# tpi1a – Triosephosphate isomerase A, Danio rerio

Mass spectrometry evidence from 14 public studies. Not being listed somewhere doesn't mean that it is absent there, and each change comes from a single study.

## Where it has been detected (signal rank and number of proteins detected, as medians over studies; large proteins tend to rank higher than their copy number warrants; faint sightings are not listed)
• PAC2 cells: #350 of 6400 (1 study)
• embryo: #280 of 3800 (3 studies, 170 to 1000)
• tectum and habenula: #160 of 720 (1 study)
• medulla oblongata: #160 of 580 (1 study)
• eye: #410 of 2700 (1 study)
• brain: #260 of 800 (1 study)
• sperm: #680 of 4700 (1 study)
• telencephalon: #330 of 700 (1 study)
• endothelial cells: #560 of 2000 (1 study)
• larva: #920 of 3500 (2 studies, 620 to 1200)
• ventricle: #1400 of 5000 (1 study)
• larval trunk: #1500 of 5700 (1 study)
• atrium: #1600 of 5300 (1 study)
• testis: #710 of 1100 (1 study)